## RING-type E3 ubiquitin transferase (TRIM3), Gallus gallus [A0A1D5PTL4]

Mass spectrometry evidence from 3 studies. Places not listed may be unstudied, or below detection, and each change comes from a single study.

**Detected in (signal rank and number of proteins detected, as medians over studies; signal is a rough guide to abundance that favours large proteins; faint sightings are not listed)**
- brain | #1100 of 6300 (1 study)
- bursa of Fabricius (Gallus gallus with Reticuloendotheliosis virus) | #2500 of 5600 (1 study)
- DT40 cells | #3300 of 6100 (1 study)